SCD (Stearoyl-CoA desaturase), Sus scrofa

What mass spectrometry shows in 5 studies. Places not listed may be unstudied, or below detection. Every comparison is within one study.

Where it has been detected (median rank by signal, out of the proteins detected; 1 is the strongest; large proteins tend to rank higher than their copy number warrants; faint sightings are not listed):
• anterior pituitary cells | rank 1500 of 6400 (1 study)
• pancreatic ductal organoids | rank 1800 of 8300 (1 study)
• WSL cells | rank 2200 of 3600 (1 study)
• granulosa cells | rank 2200 of 3100 (1 study)
• cecum | rank 2400 of 3500 (1 study)